Bacillus subtilis yxeH Putative phosphatase YxeH

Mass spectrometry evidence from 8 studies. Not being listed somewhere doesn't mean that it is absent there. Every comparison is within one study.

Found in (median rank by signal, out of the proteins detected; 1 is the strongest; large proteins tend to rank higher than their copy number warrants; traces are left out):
  pellicle biofilm | no. 570 of 2500 (1 study)
  spores and germinating cells | no. 530 of 1500 (1 study)
  cultured cells | no. 600 of 1700 (5 studies, 230 to 970)
  spores | no. 560 of 1300 (1 study)

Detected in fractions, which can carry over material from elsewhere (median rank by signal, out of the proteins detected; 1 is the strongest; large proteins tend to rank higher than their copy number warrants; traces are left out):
  cultured cells, soluble fraction | no. 190 of 1700 (1 study)